## Hsd11b1 – 11-beta-hydroxysteroid dehydrogenase 1, Rattus norvegicus

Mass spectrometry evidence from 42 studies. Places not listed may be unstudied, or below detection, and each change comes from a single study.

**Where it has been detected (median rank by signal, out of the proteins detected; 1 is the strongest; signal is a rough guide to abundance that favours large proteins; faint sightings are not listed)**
- primary hepatocytes	rank 100 of 2200 (1 study)
- liver	rank 190 of 3300 (12 studies, middle half 150 to 390)
- lung	rank 440 of 5100 (3 studies, 410 to 920)
- liver microtissues	rank 230 of 880 (1 study)
- testis	rank 500 of 3000 (4 studies, 220 to 1300)
- NR8383 cells	rank 640 of 3700 (2 studies, 620 to 660)
- kidney tubules	rank 830 of 5900 (1 study)
- atrial cardiomyocytes	rank 800 of 4400 (1 study)
- glomerulus	rank 990 of 6200 (1 study)
- astrocytes	rank 370 of 780 (1 study)
- kidney	rank 900 of 4000 (6 studies, 540 to 1800)
- NR8383 macrophages	rank 520 of 1300 (1 study)
- heart	rank 1800 of 5700 (2 studies, 1600 to 2000)
- cardiomyocyte-neuron co-culture	rank 1500 of 2500 (1 study)
- bone marrow mesenchymal stromal cells	rank 2700 of 7300 (1 study)
- lateral septum	rank 2100 of 3800 (1 study)
- hippocampus	rank 3200 of 8000 (3 studies, 2800 to 4300)
- spinal cord	rank 3100 of 6000 (2 studies, 3000 to 3300)
- cerebellum molecular layer	rank 3300 of 5100 (1 study)
- frontal cortex	rank 4200 of 6700 (1 study)
- neurointermediate lobe of pituitary	rank 4500 of 7300 (2 studies, 4300 to 4700)

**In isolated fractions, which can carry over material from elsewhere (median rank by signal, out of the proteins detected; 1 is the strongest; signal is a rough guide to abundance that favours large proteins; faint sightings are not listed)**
- liver, microsomes	rank 33 of 5400 (1 study)

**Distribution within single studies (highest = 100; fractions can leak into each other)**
- liver 100, lung 18, testis 17, kidney 12, down to heart 1
- lung 100, testis 70, kidney 64
- liver 100, testis 32, kidney 18, brain 5

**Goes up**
- left ventricle of heart of adult male Wistar rats | LPS-induced septic shock vs saline control | quantified only in septic shock (n=6)
- membrane-enriched fraction of rat L6 myoblast cell line differentiated into myotubes | 1 day of differentiation vs undifferentiated myoblasts | 1.6× (n=3)
- membrane-enriched fraction of rat L6 myoblast cell line differentiated into myotubes | 3 days of differentiation vs undifferentiated myoblasts | 2.2× (n=3)
- membrane-enriched fraction of rat L6 myoblast cell line differentiated into myotubes | 7-day myotubes vs undifferentiated myoblasts | 3.8× (n=3)
- liver of adult female Wistar rats | pregnancy (day 18 of gestation) vs non-pregnant | 2.7× (n=7)
- rat alveolar macrophage NR8383 cells | iE-DAP (24 h) vs untreated | 2.4× (n=4)

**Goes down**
- angiotumoroids of primary rat breast tumor cells co-cultured with adipose-derived microvascular fragments in low-attachment culture vs spheroids of rat adipose-derived microvascular fragments grown in low-attachment culture | angiotumoroid (tumor cells plus microvascular fragments) vs microvascular fragment spheroid | 3.2× (n=4)
- hippocampus of 8.5-month-old male rats | NHE6 knockout vs wild type | 1.6× (n=7)
- liver of rats | ZSF1 obese HFpEF vs WKY control | 1.7× (n=5)

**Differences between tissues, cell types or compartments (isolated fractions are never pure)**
- Rattus norvegicus | brain vs liver | 21× lower (n=3)
- Rattus norvegicus | C6 glioma cells vs astrocytes | quantified only in Astrocytes alone (n=11)
- Rattus norvegicus | kidney vs liver | 6.2× lower (n=3)
- Rattus norvegicus | liver vs brain | 100× higher (n=8, technical repeats)
- Rattus norvegicus | testis vs liver, both fresh frozen | 50× higher (n=4)
- Rattus norvegicus | testis vs liver | 2.9× lower (n=3)